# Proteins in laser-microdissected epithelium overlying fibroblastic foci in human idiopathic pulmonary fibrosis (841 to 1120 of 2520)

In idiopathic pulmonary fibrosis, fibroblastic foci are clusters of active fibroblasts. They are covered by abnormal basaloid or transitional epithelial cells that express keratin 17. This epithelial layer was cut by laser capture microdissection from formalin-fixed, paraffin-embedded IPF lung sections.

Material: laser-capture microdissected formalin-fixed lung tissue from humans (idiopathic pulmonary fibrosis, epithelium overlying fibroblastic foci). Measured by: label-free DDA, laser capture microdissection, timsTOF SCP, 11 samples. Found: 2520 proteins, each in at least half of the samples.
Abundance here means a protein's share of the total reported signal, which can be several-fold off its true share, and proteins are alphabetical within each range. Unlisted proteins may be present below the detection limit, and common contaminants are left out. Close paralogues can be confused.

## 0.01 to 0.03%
• ACADM Medium-chain specific acyl-CoA dehydrogenase, mitochondrial
• ACADS Short-chain specific acyl-CoA dehydrogenase, mitochondrial
• ACIN1 Apoptotic chromatin condensation inducer in the nucleus
• ACOT9 Acyl-coenzyme A thioesterase 9, mitochondrial
• ACP1 Low molecular weight phosphotyrosine protein phosphatase
• ACTA1 Actin, alpha skeletal muscle
• ADD1 Alpha-adducin
• AEBP1 Adipocyte enhancer-binding protein 1
• AFDN Afadin
• AGO2 Protein argonaute-2
• AHCYL1 S-adenosylhomocysteine hydrolase-like protein 1
• AIFM1 Apoptosis-inducing factor 1, mitochondrial
• ALAD Delta-aminolevulinic acid dehydratase
• ALDH18A1 Delta-1-pyrroline-5-carboxylate synthase
• ALDH4A1 Delta-1-pyrroline-5-carboxylate dehydrogenase, mitochondrial
• ALDOC Fructose-bisphosphate aldolase C
• ALYREF THO complex subunit 4
• ANK1 Ankyrin-1
• ANK3 Ankyrin-3
• AP2A2 AP-2 complex subunit alpha-2
• AP2M1 AP-2 complex subunit mu
• APOB Apolipoprotein B-100
• APOE Apolipoprotein E
• ARFGAP1 ADP-ribosylation factor GTPase-activating protein 1
• ARHGAP1 Rho GTPase-activating protein 1
• ARL6IP5 PRA1 family protein 3
• ASPH Aspartyl/asparaginyl beta-hydroxylase
• ASS1 Argininosuccinate synthase
• ATP2B4 Plasma membrane calcium-transporting ATPase 4
• ATP5F1D ATP synthase F(1) complex subunit delta, mitochondrial
• ATP5F1EP2 ATP synthase subunit epsilon-like protein, mitochondrial
• ATP5ME ATP synthase F(0) complex subunit e, mitochondrial
• ATP5PB ATP synthase peripheral stalk subunit b, mitochondrial
• BDH2 Dehydrogenase/reductase SDR family member 6
• BLVRA Biliverdin reductase A
• BUB3 Mitotic checkpoint protein BUB3
• C9 Complement component C9
• CAMK2D Calcium/calmodulin-dependent protein kinase type II subunit delta
• CAPZA2 F-actin-capping protein subunit alpha-2
• CBX3 Chromobox protein homolog 3
• CD74 HLA class II histocompatibility antigen gamma chain
• CDC37 Hsp90 co-chaperone Cdc37
• CLIC4 Chloride intracellular channel protein 4
• CNN1 Calponin-1
• COL12A1 Collagen alpha-1(XII) chain
• COMT Catechol O-methyltransferase
• COX6B1 Cytochrome c oxidase subunit 6B1
• CPT1A Carnitine O-palmitoyltransferase 1, liver isoform
• CSE1L Exportin-2
• CST6 Cystatin-M
• CTBP1 C-terminal-binding protein 1
• CTSA Lysosomal protective protein
• CYP27A1 Sterol 26-hydroxylase, mitochondrial
• DCTN1 Dynactin subunit 1
• DDAH2 Putative hydrolase DDAH2
• DGKA Diacylglycerol kinase alpha
• DST Dystonin
• DYNC1I2 Cytoplasmic dynein 1 intermediate chain 2
• DYNLRB1 Dynein light chain roadblock-type 1
• EEA1 Early endosome antigen 1
• EIF3C Eukaryotic translation initiation factor 3 subunit C
• EIF3E Eukaryotic translation initiation factor 3 subunit E
• EIF3F Eukaryotic translation initiation factor 3 subunit F
• EIF3L Eukaryotic translation initiation factor 3 subunit L
• EIF4H Eukaryotic translation initiation factor 4H
• EIF5A Eukaryotic translation initiation factor 5A-1
• EMD Emerin
• ERAP1 Endoplasmic reticulum aminopeptidase 1
• F2 Prothrombin
• FABP4 Fatty acid-binding protein, adipocyte
• FAM120A Constitutive coactivator of PPAR-gamma-like protein 1
• FBLN5 Fibulin-5
• FDXR NADPH:adrenodoxin oxidoreductase, mitochondrial
• FKBP1A Peptidyl-prolyl cis-trans isomerase FKBP1A
• FLII Protein flightless-1 homolog
• FLNC Filamin-C
• FUBP3 Far upstream element-binding protein 3
• GALNT2 Polypeptide N-acetylgalactosaminyltransferase 2
• GBP1 Guanylate-binding protein 1
• GDPD3 Lysophospholipase D GDPD3
• GFPT1 Glutamine--fructose-6-phosphate aminotransferase [isomerizing] 1
• GMFG Glia maturation factor gamma
• GNAS Guanine nucleotide-binding protein G(s) subunit alpha isoforms XLas
• GNG12 Guanine nucleotide-binding protein G(I)/G(S)/G(O) subunit gamma-12
• GOLGB1 Golgin subfamily B member 1
• GPD1 Glycerol-3-phosphate dehydrogenase [NAD(+)], cytoplasmic
• HEBP1 Heme-binding protein 1
• HEBP2 Heme-binding protein 2
• HLA-DQB1 HLA class II histocompatibility antigen, DQ beta 1 chain
• HMGB1 High mobility group protein B1
• HNMT Histamine N-methyltransferase
• HSD17B11 Estradiol 17-beta-dehydrogenase 11
• HSD17B12 Very-long-chain 3-oxoacyl-CoA reductase
• HSDL2 Hydroxysteroid dehydrogenase-like protein 2
• HSPA2 Heat shock-related 70 kDa protein 2
• IGHA2 Immunoglobulin heavy constant alpha 2
• IGHV3-30 Immunoglobulin heavy variable 3-30
• ITGAV Integrin alpha-V
• ITIH1 Inter-alpha-trypsin inhibitor heavy chain H1
• ITIH2 Inter-alpha-trypsin inhibitor heavy chain H2
• IVD Isovaleryl-CoA dehydrogenase, mitochondrial
• KARS1 Lysine--tRNA ligase
• KIAA1217 Sickle tail protein homolog
• LAD1 Ladinin-1
• LAMC1 Laminin subunit gamma-1
• LARP4 La-related protein 4
• LEMD2 LEM domain-containing protein 2
• LGALS9 Galectin-9
• LIMA1 LIM domain and actin-binding protein 1
• LIN7C Protein lin-7 homolog C
• LPCAT1 Lysophosphatidylcholine acyltransferase 1
• LRP1 Prolow-density lipoprotein receptor-related protein 1
• LYN Tyrosine-protein kinase Lyn
• MAL2 Protein MAL2
• MAT2A S-adenosylmethionine synthase isoform type-2
• MCU Calcium uniporter protein, mitochondrial
• ME2 NAD-dependent malic enzyme, mitochondrial
• MGST2 Microsomal glutathione S-transferase 2
• MISP Mitotic interactor and substrate of PLK1
• MLEC Malectin
• MPRIP Myosin phosphatase Rho-interacting protein
• MRE11 Double-strand break repair protein MRE11
• MTDH Protein LYRIC
• MYDGF Myeloid-derived growth factor
• MYO1F Unconventional myosin-If
• NAMPT Nicotinamide phosphoribosyltransferase
• NCEH1 Neutral cholesterol ester hydrolase 1
• NES Nestin
• NEU2 Sialidase-2
• NHERF2 Na(+)/H(+) exchange regulatory cofactor NHE-RF2
• NPM1 Nucleophosmin
• NUCB1 Nucleobindin-1
• OTUB1 Ubiquitin thioesterase OTUB1
• PACSIN2 Protein kinase C and casein kinase substrate in neurons protein 2
• PBLD Phenazine biosynthesis-like domain-containing protein
• PCDHGC4 Protocadherin gamma-C4
• PDHA1 Pyruvate dehydrogenase E1 component subunit alpha, somatic form, mitochondrial
• PGAM1 Phosphoglycerate mutase 1
• PICALM Phosphatidylinositol-binding clathrin assembly protein
• PLG Plasminogen
• PLIN3 Perilipin-3
• PLOD3 Multifunctional procollagen lysine hydroxylase and glycosyltransferase LH3
• PPP1CA Serine/threonine-protein phosphatase PP1-alpha catalytic subunit
• PPP1R7 Protein phosphatase 1 regulatory subunit 7
• PRG2 Bone marrow proteoglycan
• PRKAA1 5'-AMP-activated protein kinase catalytic subunit alpha-1
• PRMT1 Protein arginine N-methyltransferase 1
• PSMA2 Proteasome subunit alpha type-2
• PSMB9 Proteasome subunit beta type-9
• PSMC1 26S proteasome regulatory subunit 4
• PSMC5 26S proteasome regulatory subunit 8
• PSMD5 26S proteasome non-ATPase regulatory subunit 5
• PTBP3 Polypyrimidine tract-binding protein 3
• PTGFRN Prostaglandin F2 receptor negative regulator
• PTMA Prothymosin alpha
• PTPN1 Tyrosine-protein phosphatase non-receptor type 1
• QDPR Dihydropteridine reductase
• RAB10 Ras-related protein Rab-10
• RAB1B Ras-related protein Rab-1B
• RAB21 Ras-related protein Rab-21
• RAB2A Ras-related protein Rab-2A
• RAB3D Ras-related protein Rab-3D
• RAD23B UV excision repair protein RAD23 homolog B
• RAI14 Ankycorbin
• RARS1 Arginine--tRNA ligase, cytoplasmic
• RBBP4 Histone-binding protein RBBP4
• RCN1 Reticulocalbin-1
• RMDN3 Regulator of microtubule dynamics protein 3
• RPL18A Large ribosomal subunit protein eL20
• RPL3 Large ribosomal subunit protein uL3
• RPL30 Large ribosomal subunit protein eL30
• RPL34 Large ribosomal subunit protein eL34
• RPL35 Large ribosomal subunit protein uL29
• RPL36 Large ribosomal subunit protein eL36
• RPN2 Dolichyl-diphosphooligosaccharide--protein glycosyltransferase subunit 2
• RPS20 Small ribosomal subunit protein uS10
• RPS27 Small ribosomal subunit protein eS27
• RPS28 Small ribosomal subunit protein eS28
• RPTOR Regulatory-associated protein of mTOR
• SACM1L Phosphatidylinositol-3-phosphatase SAC1
• SAR1A Small COPII coat GTPase SAR1A
• SART1 U4/U6.U5 tri-snRNP-associated protein 1
• SCP2 Sterol carrier protein 2
• SDHA Succinate dehydrogenase [ubiquinone] flavoprotein subunit, mitochondrial
• SEC23A Protein transport protein Sec23A
• SEC61B Protein transport protein Sec61 subunit beta
• SEPTIN2 Septin-2
• SEPTIN7 Septin-7
• SERBP1 SERPINE1 mRNA-binding protein 1
• SERPINB13 Serpin B13
• SERPINB7 Serpin B7
• SERPINB8 Serpin B8
• SERPINC1 Antithrombin-III
• SERPINF1 Pigment epithelium-derived factor
• SF3A1 Splicing factor 3A subunit 1
• SH3BGRL Adapter SH3BGRL
• SLC34A2 Sodium-dependent phosphate transport protein 2B
• SNRNP200 U5 small nuclear ribonucleoprotein 200 kDa helicase
• SNX1 Sorting nexin-1
• SNX3 Sorting nexin-3
• SPCS2 Signal peptidase complex subunit 2
• SPTA1 Spectrin alpha chain, erythrocytic 1
• SRSF5 Serine/arginine-rich splicing factor 5
• ST13 Hsc70-interacting protein
• STIP1 Stress-induced-phosphoprotein 1
• STMN1 Stathmin
• SUCLG2 Succinate--CoA ligase [GDP-forming] subunit beta, mitochondrial
• SULT1A1 Sulfotransferase 1A1
• SUMO2 Small ubiquitin-related modifier 2
• SURF4 Surfeit locus protein 4
• SUSD2 Sushi domain-containing protein 2
• SYPL1 Synaptophysin-like protein 1
• TARS1 Threonine--tRNA ligase 1, cytoplasmic
• TMED9 Transmembrane emp24 domain-containing protein 9
• TMEM43 Transmembrane protein 43
• TOR1AIP1 Torsin-1A-interacting protein 1
• TPSB2 Tryptase beta-2
• TRA2B Transformer-2 protein homolog beta
• TRABD TraB domain-containing protein
• UBE2L3 Ubiquitin-conjugating enzyme E2 L3
• UPF1 Regulator of nonsense transcripts 1
• USP14 Ubiquitin carboxyl-terminal hydrolase 14
• VWA5A von Willebrand factor A domain-containing protein 5A
• WFS1 Wolframin

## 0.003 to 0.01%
• AFG3L2 Mitochondrial inner membrane m-AAA protease component AFG3L2
• AGRN Agrin
• APOBR Apolipoprotein B receptor
• ATP6V1G1 V-type proton ATPase subunit G 1
• CHD4 Chromodomain-helicase-DNA-binding protein 4
• COPB1 Coatomer subunit beta
• COX4I1 Cytochrome c oxidase subunit 4 isoform 1, mitochondrial
• COX6C Cytochrome c oxidase subunit 6C
• DES Desmin
• DNAH10 Dynein axonemal heavy chain 10
• DNPEP Aspartyl aminopeptidase
• ECI1 Enoyl-CoA delta isomerase 1, mitochondrial
• EEF1B2 Elongation factor 1-beta
• EIF3I Eukaryotic translation initiation factor 3 subunit I
• EML2 Echinoderm microtubule-associated protein-like 2
• ERGIC1 Endoplasmic reticulum-Golgi intermediate compartment protein 1
• GFUS GDP-L-fucose synthase
• GLS Glutaminase kidney isoform, mitochondrial
• GPNMB Transmembrane glycoprotein NMB
• GSR Glutathione reductase, mitochondrial
• HSPH1 Heat shock protein 105 kDa
• IGHV1-18 Immunoglobulin heavy variable 1-18
• IGHV4-61 Immunoglobulin heavy variable 4-61
• IGLV3-21 Immunoglobulin lambda variable 3-21
• IMPA2 Inositol monophosphatase 2
• INF2 Inverted formin-2
• ITGAM Integrin alpha-M
• LCN2 Neutrophil gelatinase-associated lipocalin
• MAPRE1 Microtubule-associated protein RP/EB family member 1
• ME1 NADP-dependent malic enzyme
• NCOA5 Nuclear receptor coactivator 5
• NSFL1C NSFL1 cofactor p47
• OGN Mimecan
• PRPF8 Pre-mRNA-processing-splicing factor 8
• PSMA4 Proteasome subunit alpha type-4
• PSMD1 26S proteasome non-ATPase regulatory subunit 1
• PSME2 Proteasome activator complex subunit 2
• RPS23 Small ribosomal subunit protein uS12
• S100A16 Protein S100-A16
• SERPING1 Plasma protease C1 inhibitor
• SLTM SAFB-like transcription modulator
• SNRPA U1 small nuclear ribonucleoprotein A
• SNTB1 Beta-1-syntrophin
• SPON1 Spondin-1
• SRPRA Signal recognition particle receptor subunit alpha
• STOML2 Stomatin-like protein 2, mitochondrial
• SYNE2 Nesprin-2
• SYNGR2 Synaptogyrin-2
• SYTL1 Synaptotagmin-like protein 1
• TBXAS1 Thromboxane-A synthase
• TMPO Lamina-associated polypeptide 2, isoforms beta/gamma
• TOMM20 Mitochondrial import receptor subunit TOM20 homolog
• TWF1 Twinfilin-1
• UFL1 E3 UFM1-protein ligase 1
• UPF2 Regulator of nonsense transcripts 2
• ZC3HAV1 Zinc finger CCCH-type antiviral protein 1